**Pseudomonas aeruginosa Pyochelin biosynthetic protein PchC (pchC) [Q9HWG2]**

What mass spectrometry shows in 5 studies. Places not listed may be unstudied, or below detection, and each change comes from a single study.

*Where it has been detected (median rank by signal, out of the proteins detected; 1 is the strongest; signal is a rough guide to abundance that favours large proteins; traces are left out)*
- cultured cells; no. 1900 of 3200 (4 studies, 580 to 2400)

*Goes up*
- nutrient-replete growth vs 48 h nitrogen starvation, in Pseudomonas aeruginosa UCBPP-PA14 cells in MOPS minimal medium: quantified only in Nutrient replete (n=4)

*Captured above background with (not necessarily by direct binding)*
- 50 µM D3 probe enrichment vs DMSO, in streptavidin enrichments of D3 probe-labelled proteins from Pseudomonas aeruginosa PAO1 cells: 2.5× (n=4)